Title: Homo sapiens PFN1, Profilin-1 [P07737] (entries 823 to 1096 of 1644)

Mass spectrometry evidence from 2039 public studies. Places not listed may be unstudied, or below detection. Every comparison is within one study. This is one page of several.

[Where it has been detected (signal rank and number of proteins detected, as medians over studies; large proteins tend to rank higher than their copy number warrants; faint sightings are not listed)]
  HEK293T cells (Homo sapiens with Severe acute respiratory syndrome coronavirus 2)  no. 300 of 5200 (1 study)
  left ventricle myocardium  no. 220 of 2700 (3 studies, 140 to 710)
  breast lobules  no. 130 of 900 (1 study)
  kidney perfusate  no. 75 of 310 (1 study)
  heart  no. 210 of 2400 (6 studies, 160 to 250)
  dorsolateral prefrontal cortex  no. 230 of 2800 (1 study)
  dental pulp  no. 130 of 870 (1 study)
  stem cell-derived cerebral organoids  no. 320 of 5600 (1 study)
  middle temporal gyrus  no. 250 of 3200 (1 study)
  wound fluid  no. 120 of 750 (1 study)
  mitral valve  no. 190 of 1900 (2 studies)
  skull  no. 280 of 4200 (2 studies, 110 to 460)
  cerebellar cortex  no. 150 of 1100 (2 studies, 130 to 160)
  glioblastoma stem cells  no. 260 of 3400 (1 study)
  LNCaP-abl cells  no. 190 of 1900 (1 study)
  cortical plate  no. 220 of 2600 (1 study)
  NCI-H929 cells  no. 410 of 8500 (1 study)
  outer foreskin  no. 110 of 600 (1 study)
  platelet-rich fibrin  no. 60 of 180 (1 study)
  left ventricle  no. 320 of 5000 (5 studies, 180 to 360)
  right ventricle myocardium  no. 230 of 2600 (1 study)
  MKN45 cells  no. 220 of 2400 (1 study)
  synovial membrane  no. 380 of 7000 (1 study)
  differentiated neural progenitor cells  no. 350 of 5900 (1 study)
  coronary artery  no. 140 of 880 (1 study)
  cerebellum  no. 280 of 3700 (5 studies, 240 to 790)
  right atrial appendage  no. 300 of 3900 (1 study)
  right atrium  no. 350 of 5200 (2 studies, 250 to 440)
  liver spheroids  no. 290 of 3700 (2 studies, 250 to 330)
  cerebellar white matter  no. 140 of 890 (1 study)
  temporal lobe  no. 300 of 3800 (1 study)
  cortex-derived Silk-Ovarioids  no. 120 of 580 (1 study)
  nasal mucosa  no. 240 of 2400 (2 studies, 92 to 380)
  glomerulus  no. 200 of 1600 (6 studies, 68 to 250)
  interventricular septum  no. 360 of 5400 (1 study)
  skeletal muscle myotubes  no. 290 of 3400 (2 studies, 35 to 550)
  skeletal muscle  no. 230 of 2100 (17 studies, middle half 210 to 350)
  adipocytes  no. 310 of 3700 (2 studies, 200 to 420)
  striatum  no. 150 of 840 (1 study)
  BPH1 cells  no. 200 of 1600 (1 study)
  SF188 cells  no. 270 of 2800 (1 study)
  skin dermal-epidermal junction  no. 160 of 920 (1 study)
  SU.86.86 cells  no. 460 of 7900 (1 study)
  inner foreskin  no. 120 of 580 (1 study)
  UPMM3 cells  no. 300 of 3200 (1 study)
  cerebrospinal fluid (Homo sapiens with Streptococcus pneumoniae)  no. 67 of 160 (1 study)
  subplate  no. 150 of 830 (1 study)
  SCC-25 cells  no. 300 of 3300 (1 study)
  sensorimotor cortex  no. 300 of 3200 (1 study)
  valve interstitial cells  no. 460 of 7600 (1 study)
  chorionic villus  no. 140 of 680 (1 study)
  parietal cortex  no. 320 of 3700 (1 study)
  soleus muscle  no. 360 of 4700 (2 studies, 150 to 580)
  spinal cord  no. 150 of 820 (1 study)
  cerebral cortex  no. 360 of 4600 (6 studies, 150 to 880)
  white matter  no. 240 of 2000 (6 studies, 110 to 530)
  sural nerve  no. 170 of 920 (1 study)
  fibroblasts (Homo sapiens with Human betaherpesvirus 5)  no. 450 of 6900 (1 study)
  dentate gyrus  no. 380 of 4900 (1 study)
  hippocampus  no. 360 of 4100 (4 studies, 140 to 930)
  cerebral arteries  no. 120 of 430 (1 study)
  tubulointerstitium  no. 200 of 1300 (1 study)
  VM-Cub-1 cells  no. 290 of 2400 (1 study)
  substantia nigra  no. 340 of 3200 (4 studies, 99 to 400)
  HFF cells infected with parasites (Toxoplasma gondii with Homo sapiens)  no. 380 of 4000 (1 study)
  intervertebral disc (Homo sapiens with Mycobacterium tuberculosis)  no. 230 of 1400 (1 study)
  peritoneum  no. 110 of 320 (1 study)
  GSC456 glioblastoma stem cells  no. 540 of 7000 (1 study)
  synovial fluid  no. 130 of 400 (2 studies)
  N/TERT-1 keratinocytes  no. 540 of 6900 (1 study)
  iPSC-derived cortical neurons  no. 490 of 5500 (2 studies, 66 to 910)
  breast milk  no. 140 of 460 (1 study)
  meninges  no. 350 of 2800 (2 studies, 290 to 420)
  lens  no. 200 of 880 (2 studies, 160 to 230)
  exhaled breath condensate (Homo sapiens with Mycobacterium tuberculosis)  no. 110 of 240 (1 study)
  iris  no. 360 of 2800 (1 study)
  craniopharyngioma  no. 410 of 3600 (1 study)
  feces (microbial community with Homo sapiens)  no. 270 of 1600 (1 study)
  follicular fluid  no. 220 of 980 (1 study)
  brain parenchyma  no. 160 of 570 (1 study)
  exhaled breath condensate  no. 120 of 270 (1 study)
  blood  no. 210 of 950 (3 studies, 200 to 260)
  temporal cortex  no. 490 of 4800 (2 studies, 460 to 510)
  RC-K8 cells  no. 620 of 7800 (1 study)
  buccal epithelial cells  no. 150 of 440 (1 study)
  jejunum  no. 92 of 160 (1 study)
  1411H cells  no. 330 of 2100 (1 study)
  ReN-derived astrocytes  no. 350 of 2300 (1 study)
  prostate tumor xenograft  no. 280 of 1500 (1 study)
  OV231 cells  no. 620 of 7200 (1 study)
  midbrain organoids  no. 490 of 4400 (2 studies, 280 to 700)
  chorionic villi  no. 250 of 1100 (2 studies, 250 to 260)
  brain capillary  no. 150 of 390 (1 study)
  thrombus  no. 320 of 1800 (2 studies, 82 to 560)
  proximal tubular epithelial cells  no. 610 of 6400 (1 study)
  HCCLM3 cells  no. 600 of 5800 (1 study)
  sweat  no. 240 of 920 (2 studies, 230 to 250)
  gastric tumor stroma  no. 310 of 1500 (1 study)
  KM12L4a cells  no. 610 of 5600 (1 study)
  NUGC-4 cells  no. 390 of 2300 (1 study)
  lung airway cells  no. 320 of 1500 (1 study)
  dental plaque (microbial community with Homo sapiens)  no. 410 of 2500 (1 study)
  prefrontal cortex  no. 330 of 1600 (3 studies, 120 to 600)
  outer annulus fibrosus  no. 320 of 1500 (1 study)
  internal thoracic artery endothelial cells  no. 460 of 3000 (1 study)
  myocardium  no. 450 of 2800 (1 study)
  macrophages  no. 510 of 3600 (2 studies, 12 to 1000)
  kidney tubules  no. 610 of 5000 (1 study)
  lung fibroblasts on scaffold  no. 170 of 390 (1 study)
  HBLAK cells  no. 430 of 2400 (1 study)
  HEK293T cells (Homo sapiens with Human immunodeficiency virus 1)  no. 250 of 800 (1 study)
  PEO1 cells  no. 730 of 6300 (1 study)
  articular cartilage  no. 230 of 630 (3 studies, 140 to 260)
  muscle-tendon tissue  no. 500 of 3000 (1 study)
  patient-derived tumoroids  no. 760 of 6600 (1 study)
  premotor cortex  no. 590 of 3700 (1 study)
  umbilical artery  no. 220 of 500 (1 study)
  skeletal muscle fibers  no. 460 of 2200 (7 studies, 300 to 860)
  blood serum  no. 210 of 450 (11 studies, middle half 160 to 260)
  myospheres  no. 500 of 2500 (1 study)
  left atrial appendage  no. 480 of 2200 (1 study)
  blood plasma  no. 220 of 440 (31 studies, middle half 180 to 270)
  Purkinje cells  no. 600 of 3400 (1 study)
  entorhinal cortex  no. 730 of 4800 (1 study)
  D283 Med cells  no. 1000 of 9600 (1 study)
  urine  no. 320 of 910 (12 studies, middle half 210 to 530)
  type 2 skeletal muscle fibers  no. 480 of 1900 (1 study)
  bone marrow-derived mesenchymal stromal cells  no. 290 of 650 (1 study)
  blood plasma (Homo sapiens with Severe acute respiratory syndrome coronavirus 2)  no. 190 of 290 (1 study)
  red blood cells  no. 310 of 760 (5 studies, 77 to 570)
  cerebral thrombus  no. 260 of 530 (1 study)
  HLE-B3 cells  no. 790 of 4600 (1 study)
  cartilage  no. 300 of 620 (1 study)
  aqueous humor  no. 310 of 700 (5 studies, 280 to 370)
  CA1 region of hippocampus  no. 900 of 5300 (1 study)
  type 1 skeletal muscle fibers  no. 550 of 1900 (1 study)
  hair shaft  no. 270 of 440 (1 study)
  intervertebral disc  no. 480 of 1400 (1 study)
  cerebrospinal fluid  no. 420 of 860 (20 studies, middle half 250 to 590)
  gastric tumor tissue  no. 560 of 1500 (1 study)
  urothelial tumor cells  no. 900 of 3700 (1 study)
  A549 cells (Homo sapiens with Influenza B virus)  no. 1100 of 5300 (1 study)
  urothelial tumoroids  no. 950 of 3800 (1 study)
  CHP-212 cells  no. 680 of 1900 (1 study)
  CHME3 cells  no. 970 of 3800 (1 study)
  nucleus pulposus  no. 470 of 830 (1 study)
  K029A cells  no. 1300 of 6600 (1 study)
  inner annulus fibrosus  no. 510 of 970 (1 study)
  reticulocytes  no. 580 of 1200 (1 study)
  NP/inner annulus fibrosus  no. 570 of 990 (1 study)
  iPSC-derived cardioids  no. 1300 of 4600 (1 study)
  MDA-MB-435 cells  no. 950 of 2000 (1 study)
  SCC13 cells  no. 1400 of 4400 (1 study)
  RMG-1 cells  no. 1200 of 2500 (1 study)
  perirhinal cortex  no. 1800 of 4900 (1 study)

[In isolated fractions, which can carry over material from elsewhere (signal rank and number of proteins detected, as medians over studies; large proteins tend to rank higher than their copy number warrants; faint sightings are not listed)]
  THP-1 cells, culture medium  no. 2 of 2000 (1 study)
  brain microvascular endothelial cells, culture medium  no. 4 of 1700 (1 study)
  SW480 cells, culture medium  no. 8 of 3700 (2 studies, 3 to 14)
  engineered vascular tissue, soluble extract  no. 13 of 8100 (1 study)
  foreskin fibroblasts, cytoplasm  no. 15 of 5900 (1 study)
  LS1034 cells, culture medium  no. 16 of 5700 (1 study)
  HEK293F cells, cytosol  no. 12 of 2900 (1 study)
  Man-13 embryonic stem cells, culture medium  no. 11 of 2300 (1 study)
  IMR-90 cells, insoluble fraction  no. 21 of 7300 (1 study)
  engineered vascular tissue, ECM-enriched extract (guanidine)  no. 22 of 7800 (1 study)
  MCF-7 cells, culture medium  no. 6 of 580 (1 study)
  activated naive B cells, cytoplasm  no. 6 of 560 (1 study)
  HCT116 cells, culture medium  no. 14 of 2400 (2 studies, 12 to 15)
  MCF7 cells, cytosol  no. 8 of 810 (1 study)
  apoptotic bodies, extracellular vesicles  no. 15 of 2200 (1 study)
  naive pluripotent stem cells, chromatin  no. 24 of 5600 (1 study)
  myotubes, culture medium  no. 16 of 2500 (1 study)
  16HBE14o- cells, microvesicles  no. 20 of 3800 (1 study)
  fibroblasts, cytosol (Homo sapiens with Murine respirovirus)  no. 25 of 5900 (1 study)
  fibroblasts, cytosol  no. 27 of 6100 (1 study)
  MDA-MB-231 cells, cytosol  no. 25 of 4200 (1 study)
  HUVEC, extracellular vesicles (Homo sapiens with Zika virus)  no. 10 of 660 (1 study)
  U937 cells, culture medium  no. 18 of 2100 (1 study)
  HEK293F cells, cytoplasm  no. 30 of 5700 (1 study)
  LN-18 cells, culture medium  no. 9 of 510 (1 study)
  16HBE14o- cells, microvesicles (Homo sapiens with Mycobacteroides abscessus)  no. 30 of 4500 (1 study)
  breast cancer cell lines, culture medium  no. 17 of 1500 (1 study)
  NBL-S cells, plasma membrane  no. 31 of 4800 (1 study)
  circulating angiogenic cells, culture medium  no. 15 of 1100 (1 study)
  MEG-01 cells, secretome  no. 22 of 2300 (1 study)
  HCA2 fibroblasts, cytosol  no. 8 of 300 (1 study)
  HEK293 cells, cytosol  no. 23 of 2200 (2 studies, 8 to 38)
  SiHa cells, cytoplasm  no. 23 of 2200 (1 study)
  iPSC-derived astrocytes, culture medium  no. 29 of 3100 (1 study)
  HT-29 cells, culture medium  no. 24 of 2200 (1 study)
  LN-308 cells, culture medium  no. 17 of 1100 (1 study)
  neutrophils, cytosol  no. 17 of 980 (2 studies, 9 to 25)
  lung, soluble fraction  no. 26 of 2300 (1 study)
  BLaER1 cells, chromatin  no. 38 of 4800 (1 study)
  LoVo cells, culture medium  no. 26 of 2100 (1 study)
  THP-1 macrophages, culture medium  no. 18 of 970 (3 studies, 11 to 19)
  induced pluripotent stem cells, culture medium  no. 23 of 1600 (1 study)
  HIPEC cells, extracellular vesicles  no. 29 of 2200 (1 study)
  H3255 cells, culture medium  no. 18 of 840 (1 study)
  KE-37 cells, centrosomes  no. 35 of 3000 (1 study)
  IMR-90 cells, soluble fraction  no. 54 of 7100 (1 study)
  COLO 205 cells, culture medium  no. 31 of 2200 (1 study)
  spinal microtissues, culture medium  no. 19 of 830 (1 study)
  induced pluripotent stem cells, mitochondria-enriched membranes  no. 38 of 3300 (1 study)
  RKO cells, culture medium  no. 31 of 2200 (1 study)
  iPSC-derived astrocytes, extracellular vesicles (Homo sapiens with JC polyomavirus)  no. 40 of 3600 (1 study)
  MIA PaCa-2 cells, culture medium  no. 34 of 2500 (3 studies, 18 to 93)
  glioblastoma cells, culture medium  no. 32 of 2300 (2 studies, 21 to 44)
  NLF cells, plasma membrane  no. 45 of 4300 (1 study)
  SU-DHL-5 cells, chromatin  no. 40 of 3400 (1 study)
  platelets, extracellular vesicles  no. 17 of 570 (2 studies, 9 to 25)
  HIPEC cells, extracellular vesicles (Homo sapiens with Human betaherpesvirus 5)  no. 34 of 2300 (1 study)
  NB-EBC1 cells, plasma membrane  no. 51 of 5000 (1 study)
  fibroblasts, mitochondria-enriched membranes  no. 40 of 3100 (1 study)
  C91/PL cells, virions (Homo sapiens with Human T-lymphotropic virus 1)  no. 33 of 2100 (1 study)
  1411H cells, culture medium  no. 23 of 990 (1 study)
  iPSC-derived astrocytes, extracellular vesicles  no. 44 of 3600 (1 study)
  HS-5 cells, culture medium  no. 32 of 1900 (1 study)
  HepG2 cells, culture medium  no. 25 of 1100 (1 study)
  monocyte-derived macrophages, culture medium  no. 23 of 930 (1 study)
  MIA PaCa-2 cells, soluble fraction  no. 34 of 2000 (1 study)
  BJ fibroblasts, protein aggregates  no. 30 of 1500 (1 study)
  platelets, secretome  no. 34 of 1900 (1 study)
  tumoroids, culture medium  no. 22 of 760 (1 study)
  trophectoderm stem cells, extracellular vesicles  no. 38 of 2300 (1 study)
  neuroblastoma tumoroids, culture medium  no. 28 of 1200 (1 study)
  HUVEC, culture medium  no. 45 of 3100 (1 study)
  HCT116 cells, cytoplasm  no. 44 of 3000 (2 studies, 24 to 65)
  umbilical vein endothelial cells, culture medium  no. 8 of 98 (2 studies, 3 to 14)
  mesenchymal stromal cells, extracellular vesicles  no. 40 of 2200 (1 study)
  pancreatic ductal adenocarcinoma cells, secretome  no. 48 of 3100 (1 study)
  natural killer cells, extracellular vesicles  no. 23 of 700 (1 study)
  HEK293 cells, soluble fraction  no. 57 of 4300 (1 study)
  BEAS-2B cells, cytoplasm  no. 54 of 3800 (1 study)
  mesenchymal progenitors, culture medium  no. 12 of 190 (1 study)
  16HBE14o- cells, extracellular vesicles  no. 26 of 830 (1 study)
  K562 cells, lysosomal insoluble fraction  no. 54 of 3600 (1 study)
  lung cancer cell lines, culture medium  no. 59 of 4100 (1 study)
  A549 cells, culture medium  no. 50 of 2900 (2 studies, 22 to 78)
  CD4+ T cells, extracellular vesicles  no. 30 of 1000 (1 study)
  HCC4006 cells, culture medium  no. 28 of 850 (1 study)
  MHCC97L cells, culture medium  no. 32 of 1100 (1 study)
  C-33 A cells, cytoplasm  no. 47 of 2300 (1 study)
  pancreatic stellate cells, culture medium  no. 46 of 2100 (1 study)
  PANC-1 cells, extracellular vesicles  no. 51 of 2500 (1 study)
  Jurkat cells, extracellular vesicles  no. 65 of 4100 (2 studies, 62 to 68)
  regulatory T cells, extracellular vesicles  no. 30 of 840 (1 study)
  A549 cells, early endosomes (Homo sapiens with Influenza A virus)  no. 89 of 7400 (1 study)
  T98G cells, culture medium  no. 22 of 450 (1 study)
  BT-549 cells, extracellular vesicles  no. 11 of 110 (1 study)
  WI-26 fibroblasts, culture medium  no. 47 of 2000 (1 study)
  placenta, culture medium  no. 21 of 360 (1 study)
  leukocyte- and platelet-rich fibrin, culture medium  no. 33 of 900 (1 study)
  pancreatic cancer cell lines, culture medium  no. 60 of 2900 (2 studies, 20 to 100)
  pancreatic cancer cell lines, cell surface  no. 67 of 3600 (1 study)
  3D bone model, culture medium  no. 54 of 2300 (1 study)
  brain microvascular endothelial cells, extracellular vesicles (Homo sapiens with Escherichia coli)  no. 41 of 1200 (1 study)
  umbilical vein endothelial cells, mitochondria (Homo sapiens with Acinetobacter baumannii)  no. 60 of 2600 (1 study)
  pancreatic cells, culture medium  no. 23 of 370 (1 study)
  Jurkat cells, SMA-resistant membranes  no. 47 of 1500 (1 study)
  KG-1a cells, SMA-resistant membranes  no. 63 of 2700 (1 study)
  kidney organoids, cellular fraction  no. 79 of 4100 (1 study)
  A549 cells, late endosomes (Homo sapiens with Influenza A virus)  no. 100 of 7200 (1 study)
  dental pulp stem cells, culture medium  no. 60 of 2300 (1 study)
  HEK293 cells, culture medium  no. 63 of 2500 (1 study)
  seminal plasma, extracellular vesicles  no. 60 of 2200 (1 study)
  HL-60 cells, SMA-resistant membranes  no. 47 of 1400 (1 study)
  MDA-MB-231 cells, sheddome supernatant  no. 58 of 2100 (1 study)
  CD8+ T cells, extracellular vesicles  no. 31 of 580 (1 study)
  platelet releasate, secreted proteins  no. 17 of 170 (1 study)
  HEK293 cells, nucleoplasm  no. 80 of 3700 (2 studies, 51 to 110)
  Expi293F cells, extracellular vesicles  no. 70 of 2900 (1 study)
  MDA-MB-231 cells, culture medium  no. 64 of 2300 (4 studies, 16 to 86)
  umbilical cord mesenchymal stem cells, extracellular vesicles  no. 15 of 120 (1 study)